# MGC82602 – MGC82602 protein, Xenopus laevis

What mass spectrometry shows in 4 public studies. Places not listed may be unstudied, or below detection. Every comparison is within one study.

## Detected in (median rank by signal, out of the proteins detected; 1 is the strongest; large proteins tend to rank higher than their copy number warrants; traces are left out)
- animal cap blastomeres; rank 37 of 740 (1 study)
- oocytes; rank 320 of 5100 (1 study)

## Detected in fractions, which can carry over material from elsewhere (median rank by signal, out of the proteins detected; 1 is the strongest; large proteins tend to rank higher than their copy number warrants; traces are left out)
- egg extract, chromatin; rank 250 of 1200 (1 study)
- egg extract, sucrose gradient fraction; rank 530 of 2000 (1 study)